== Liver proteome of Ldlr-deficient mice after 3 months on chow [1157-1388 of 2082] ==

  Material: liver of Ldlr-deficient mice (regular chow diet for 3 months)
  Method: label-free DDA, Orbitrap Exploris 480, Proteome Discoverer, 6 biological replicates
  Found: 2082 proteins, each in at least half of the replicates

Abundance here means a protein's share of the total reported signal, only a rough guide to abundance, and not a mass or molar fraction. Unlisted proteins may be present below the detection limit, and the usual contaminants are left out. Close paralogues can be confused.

Cytochrome P450 4A10 (Cyp4a10): 33 ppm; Ras-related protein Rab-5C (Rab5c): 33 ppm; COP9 signalosome complex subunit 4 (Cops4): 33 ppm; Eukaryotic translation initiation factor 1 (Eif1): 33 ppm; Nucleolar protein 56 (Nop56): 33 ppm; Acyl-CoA (8-3)-desaturase (Fads1): 33 ppm; Tropomyosin alpha-4 chain (Tpm4): 32 ppm; Obg-like ATPase 1 (Ola1): 32 ppm; Malonyl-CoA decarboxylase, mitochondrial (Mlycd): 32 ppm; von Willebrand factor A domain-containing protein 5A (Vwa5a): 32 ppm; Metalloreductase STEAP4 (Steap4): 32 ppm; Splicing factor 3B subunit 3 (Sf3b3): 32 ppm; Synaptojanin-2-binding protein (Synj2bp): 32 ppm; Coatomer subunit beta' (Copb2): 32 ppm; OCIA domain-containing protein 1 (Ociad1): 32 ppm; NADH dehydrogenase [ubiquinone] iron-sulfur protein 5 (Ndufs5): 32 ppm; Ubiquinone biosynthesis monooxygenase COQ6, mitochondrial (Coq6): 32 ppm; Sorcin (Sri): 31 ppm; Deoxynucleoside triphosphate triphosphohydrolase SAMHD1 (Samhd1): 31 ppm; Glycylpeptide N-tetradecanoyltransferase 1 (Nmt1): 31 ppm; Adipocyte plasma membrane-associated protein (Apmap): 31 ppm; Beta-glucuronidase (Gusb): 31 ppm; Fatty acid-binding protein, adipocyte (Fabp4): 31 ppm; Dipeptidyl peptidase 2 (Dpp7): 31 ppm; ATP synthase F(0) complex subunit k, mitochondrial (Atp5mk): 31 ppm; Retinol-binding protein 1 (Rbp1): 30 ppm; Guanine nucleotide-binding protein G(i) subunit alpha-2 (Gnai2): 30 ppm.
Actin-related protein 2/3 complex subunit 5-like protein (Arpc5l): 30 ppm; Inter alpha-trypsin inhibitor, heavy chain 4 (Itih4): 30 ppm; Aminoacyl tRNA synthase complex-interacting multifunctional protein 1 (Aimp1): 30 ppm; Oxysterol-binding protein 1 (Osbp): 30 ppm; Catenin delta-1 (Ctnnd1): 30 ppm; Filamin-A (Flna): 30 ppm; Carboxylic ester hydrolase (Ces2g): 30 ppm; Cathepsin B (Ctsb): 30 ppm; Serrate RNA effector molecule homolog (Srrt): 30 ppm; Ribose-phosphate diphosphokinase (Prps1l3): 30 ppm; Guanylate kinase (Guk1): 30 ppm; Protein transport protein Sec24A (Sec24a): 30 ppm; Matrin-3 (Matr3): 29 ppm; Beta-ureidopropionase (Upb1): 29 ppm; Apolipoprotein C-I (Apoc1): 29 ppm; Stalled ribosome sensor GCN1 (Gcn1): 29 ppm; Solute carrier family 22 member 1 (Slc22a1): 29 ppm; Tyrosine-protein phosphatase non-receptor type 6 (Ptpn6): 29 ppm; Histidine--tRNA ligase, cytoplasmic (Hars1): 29 ppm; Protein MEMO1 (Memo1): 29 ppm; Eukaryotic peptide chain release factor GTP-binding subunit ERF3A (Gspt1): 29 ppm; Adenine phosphoribosyltransferase (Aprt): 29 ppm; Centromere protein V (Cenpv): 28 ppm; UDP-N-acetylglucosamine transporter (Slc35a3): 28 ppm; Coronin-1C (Coro1c): 28 ppm; Thyroid hormone-inducible hepatic protein (Thrsp): 28 ppm; Myeloid-derived growth factor (Mydgf): 28 ppm.
Phosphoribosyl pyrophosphate synthase-associated protein 1 (Prpsap1): 28 ppm; PDZ and LIM domain protein 5 (Pdlim5): 28 ppm; Heat shock protein beta-1 (Hspb1): 28 ppm; Eukaryotic translation initiation factor 6 (Eif6): 28 ppm; Transmembrane emp24 domain-containing protein 4 (Tmed4): 28 ppm; 26S proteasome non-ATPase regulatory subunit 9 (Psmd9): 28 ppm; Aldehyde oxidase 1 (Aox1): 28 ppm; Tyrosine--tRNA ligase, cytoplasmic (Yars1): 28 ppm; UDP-glucuronosyltransferase 3A1 (Ugt3a1): 28 ppm; Dynamin-1-like protein (Dnm1l): 27 ppm; Golgi reassembly-stacking protein 2 (Gorasp2): 27 ppm; Dipeptidyl peptidase 1 (Ctsc): 27 ppm; ADP-ribosylation factor GTPase-activating protein 2 (Arfgap2): 27 ppm; Dynactin subunit 2 (Dctn2): 27 ppm; Heterogeneous nuclear ribonucleoprotein L (Hnrnpl): 27 ppm; Metaxin (Mtx1): 27 ppm; AHNAK nucleoprotein (desmoyokin) (Ahnak): 27 ppm; S-adenosylhomocysteine hydrolase-like protein 1 (Ahcyl1): 27 ppm; Tubulin-specific chaperone cofactor E-like protein (Tbcel): 27 ppm; Cell division control protein 42 homolog (Cdc42): 26 ppm; Perilipin-3 (Plin3): 26 ppm; Dynein light chain roadblock-type 1 (Dynlrb1): 26 ppm; Cordon-bleu protein-like 1 (Cobll1): 26 ppm; Acyl-coenzyme A diphosphatase NUDT19 (Nudt19): 26 ppm; EH domain-containing protein 1 (Ehd1): 26 ppm; Eukaryotic translation initiation factor 3 subunit K (Eif3k): 26 ppm; Integrin-associated protein (Cd47): 26 ppm.
Clusterin (Clu): 26 ppm; Melanoma inhibitory activity protein 2 (Mia2): 26 ppm; Vacuolar protein sorting-associated protein 29 (Vps29): 26 ppm; Alpha-ketoglutarate dehydrogenase component 4 (Kgd4): 26 ppm; Membrane progesterone receptor epsilon (Paqr9): 25 ppm; Y-box-binding protein 1 (Ybx1): 25 ppm; Ubiquitin-fold modifier 1 (Ufm1): 25 ppm; Ubiquitin-conjugating enzyme E2 L3 (Ube2l3): 25 ppm; Kynurenine formamidase (Afmid): 25 ppm; MICOS complex subunit Mic27 (Apool): 25 ppm; Ubiquitin-conjugating enzyme E2 variant 2 (Ube2v2): 25 ppm; Dolichyl-diphosphooligosaccharide--protein glycosyltransferase subunit MAGT1 (Magt1): 25 ppm; NADH dehydrogenase [ubiquinone] 1 alpha subcomplex subunit 3 (Ndufa3): 25 ppm; Protein adenylyltransferase SelO, mitochondrial (Selenoo): 25 ppm; Serine/arginine-rich splicing factor 1 (Srsf1): 25 ppm; Small nuclear ribonucleoprotein Sm D1 (Snrpd1): 25 ppm; Complement factor B (Cfb): 24 ppm; Serine/arginine-rich splicing factor 2 (Srsf2): 24 ppm; Mitochondrial import inner membrane translocase subunit Tim9 (Timm9): 24 ppm; Dynamin GTPase (Dnm2): 24 ppm; Serine/threonine-protein phosphatase PP1-alpha catalytic subunit (Ppp1ca): 24 ppm; Protein MIX23 (Mix23): 24 ppm; Aldo-keto reductase family 1 member B1 (Akr1b1): 24 ppm; Transcription intermediary factor 1-beta (Trim28): 24 ppm; H-2 class I histocompatibility antigen, Q10 alpha chain (H2-Q10): 24 ppm; Chloride intracellular channel protein 1 (Clic1): 24 ppm; DEAH box protein 9 (Dhx9): 24 ppm.
Mitochondrial-processing peptidase subunit alpha (Pmpca): 24 ppm; Ribonuclease T2-B (Rnaset2b): 23 ppm; Ras-related protein Rab-8A (Rab8a): 23 ppm; Ribosomal protein eL22-like 1 (Rpl22l1): 23 ppm; Ras-related protein Rab-1B (Rab1b): 23 ppm; 26S proteasome non-ATPase regulatory subunit 8 (Psmd8): 23 ppm; Protein MAL2 (Mal2): 23 ppm; Stomatin (Stom): 23 ppm; Mitochondrial antiviral-signaling protein (Mavs): 23 ppm; Immunoglobulin heavy constant mu (Ighm): 23 ppm; V-type proton ATPase subunit E 1 (Atp6v1e1): 23 ppm; Ran-specific GTPase-activating protein (Ranbp1): 23 ppm; NSFL1 cofactor p47 (Nsfl1c): 23 ppm; Retinol-binding protein 4 (Rbp4): 22 ppm; Utrophin (Utrn): 22 ppm; GDP-L-fucose synthase (Gfus): 22 ppm; 15-oxoprostaglandin 13-reductase (Ptgr2): 22 ppm; Mitochondrial import inner membrane translocase subunit Tim8 B (Timm8b): 22 ppm; Galactose-1-phosphate uridylyltransferase (Galt): 22 ppm; Alpha-soluble NSF attachment protein (Napa): 22 ppm; Lysophospholipase-like protein 1 (Lyplal1): 22 ppm; Signal peptidase complex subunit 3 (Spcs3): 22 ppm; E3 ubiquitin-protein ligase UBR4 (Ubr4): 22 ppm; Sigma non-opioid intracellular receptor 1 (Sigmar1): 22 ppm; 6-phosphofructo-2-kinase/fructose-2,6-bisphosphatase 1 (Pfkfb1): 22 ppm; V-type proton ATPase subunit d 1 (Atp6v0d1): 22 ppm; Surfeit locus protein 4 (Surf4): 22 ppm.
Thioredoxin domain-containing protein 17 (Txndc17): 22 ppm; Protein RER1 (Rer1): 22 ppm; Uroporphyrinogen decarboxylase (Urod): 22 ppm; Small nuclear ribonucleoprotein E (Snrpe): 22 ppm; Ras suppressor protein 1 (Rsu1): 22 ppm; Bcl-2-like protein 13 (Bcl2l13): 22 ppm; Tapasin (Tapbp): 22 ppm; Signal recognition particle subunit SRP54 (Srp54): 21 ppm; Acetyl-CoA acetyltransferase, cytosolic (Acat2): 21 ppm; Electrogenic aspartate/glutamate antiporter SLC25A12, mitochondrial (Slc25a12): 21 ppm; Tryptophan--tRNA ligase, cytoplasmic (Wars1): 21 ppm; ADP-ribose glycohydrolase MACROD1 (Macrod1): 21 ppm; Serum amyloid A-1 protein (Saa1): 21 ppm; Protein HTATIP2 (Htatip2): 21 ppm; SAP domain-containing ribonucleoprotein (Sarnp): 21 ppm; Proteasomal ubiquitin receptor ADRM1 (Adrm1): 21 ppm; Monoglyceride lipase (Mgll): 21 ppm; Transcription factor BTF3 (Btf3): 21 ppm; Leucine-rich HEV glycoprotein (Lrg1): 21 ppm; Nucleolar and coiled-body phosphoprotein 1 (Nolc1): 20 ppm; Ferritin light chain 1 (Ftl1): 20 ppm; ATP-binding cassette sub-family A member 6 (Abca6): 20 ppm; Guanine deaminase (Gda): 20 ppm; Collagen alpha-1(XIV) chain (Col14a1): 20 ppm; Dual specificity protein phosphatase (Dusp3): 20 ppm; Arsenite methyltransferase (As3mt): 20 ppm; ATP-dependent 6-phosphofructokinase, liver type (Pfkl): 20 ppm.
Ig gamma-1 chain C region secreted form (Ighg1): 20 ppm; Band 3 anion transport protein (Slc4a1): 20 ppm; Regulator of nonsense transcripts 1 (Upf1): 20 ppm; Atlastin-2 (Atl2): 20 ppm; MICOS complex subunit Mic26 (Apoo): 20 ppm; Ubiquilin-1 (Ubqln1): 20 ppm; CDGSH iron-sulfur domain-containing protein 2 (Cisd2): 20 ppm; Histamine N-methyltransferase (Hnmt): 20 ppm; Platelet-activating factor acetylhydrolase IB subunit alpha2 (Pafah1b2): 19 ppm; Glycine--tRNA ligase (Gars1): 19 ppm; Peroxisomal membrane protein PEX14 (Pex14): 19 ppm; cAMP-dependent protein kinase type I-alpha regulatory subunit (Prkar1a): 19 ppm; Eukaryotic translation initiation factor 2 subunit 2 (Eif2s2): 19 ppm; Reticulon-3 (Rtn3): 19 ppm; Acid ceramidase (Asah1): 19 ppm; Ferritin heavy chain (Fth1): 19 ppm; Eukaryotic translation initiation factor 3 subunit H (Eif3h): 19 ppm; Prolactin regulatory element-binding protein (Preb): 19 ppm; Polymerase delta-interacting protein 2 (Poldip2): 19 ppm; Casein kinase II subunit alpha (Csnk2a1): 19 ppm; ADP-ribosylation factor 6 (Arf6): 19 ppm; Isocitrate dehydrogenase (Idh3b): 19 ppm; Cingulin (Cgn): 19 ppm; C-type lectin domain family 4 member F (Clec4f): 19 ppm; Alpha-mannosidase 2 (Man2a1): 19 ppm; Thyroid hormone receptor-associated protein 3 (Thrap3): 19 ppm; Small ribosomal subunit protein bS21m (Mrps21): 19 ppm.
All-trans-retinol dehydrogenase [NAD(+)] ADH4 (Adh4): 19 ppm; Cytoplasmic dynein 1 intermediate chain 2 (Dync1i2): 18 ppm; Vesicle-associated membrane protein 8 (Vamp8): 18 ppm; TAF15 RNA polymerase II, TATA box binding protein (TBP)-associated factor (Taf15): 18 ppm; V-type proton ATPase subunit H (Atp6v1h): 18 ppm; Ubiquitin carboxyl-terminal hydrolase 10 (Usp10): 18 ppm; Acyl-coenzyme A amino acid N-acyltransferase 1 (Acnat1): 18 ppm; Retinol dehydrogenase 11 (Rdh11): 18 ppm; Lysosomal acid lipase/cholesteryl ester hydrolase (Lipa): 18 ppm; Single-stranded DNA-binding protein (Ssbp1): 18 ppm; CMP-N-acetylneuraminic acid synthase (Cmas): 18 ppm; Pyrroline-5-carboxylate reductase 3 (Pycr3): 18 ppm; Protein CDV3 (Cdv3): 18 ppm; Calcyclin-binding protein (Cacybp): 18 ppm; Ras GTPase-activating protein-binding protein 2 (G3bp2): 18 ppm; Tripeptidyl-peptidase 2 (Tpp2): 18 ppm; 5'(3')-deoxyribonucleotidase, cytosolic type (Nt5c): 18 ppm; Glycerol-3-phosphate dehydrogenase 1-like protein (Gpd1l): 18 ppm; Sideroflexin-2 (Sfxn2): 18 ppm; GTP-binding protein (Ifi47): 18 ppm; Sterol-4-alpha-carboxylate 3-dehydrogenase, decarboxylating (Nsdhl): 18 ppm; Porphobilinogen deaminase (Hmbs): 18 ppm; Core histone macro-H2A.1 (Macroh2a1): 18 ppm; Methionine aminopeptidase 2 (Metap2): 18 ppm; Inter-alpha-trypsin inhibitor heavy chain H2 (Itih2): 17 ppm; Protein odr-4 homolog (Odr4): 17 ppm; LIM domain and actin-binding protein 1 (Lima1): 17 ppm.
Peroxisomal succinyl-coenzyme A thioesterase (Acot4): 17 ppm; Atlastin-3 (Atl3): 17 ppm; Arylsulfatase B (Arsb): 17 ppm; Alpha-2-macroglobulin receptor-associated protein (Lrpap1): 17 ppm; Small nuclear ribonucleoprotein-associated protein B (Snrpb): 17 ppm; Phosphatidylinositol-binding clathrin assembly protein (Picalm): 17 ppm; Elongation factor-like GTPase 1 (Efl1): 17 ppm; 3-keto-steroid reductase/17-beta-hydroxysteroid dehydrogenase 7 (Hsd17b7): 17 ppm; Signal recognition particle subunit SRP72 (Srp72): 17 ppm; Gap junction beta-1 protein (Gjb1): 17 ppm; Hydroxyproline dehydrogenase (Prodh2): 17 ppm; Sphingosine-1-phosphate lyase 1 (Sgpl1): 17 ppm; Adapter molecule crk (Crk): 17 ppm; Peroxisomal targeting signal 1 receptor (Pex5): 17 ppm; CDK5 regulatory subunit-associated protein 3 (Cdk5rap3): 17 ppm; Lumican (Lum): 17 ppm.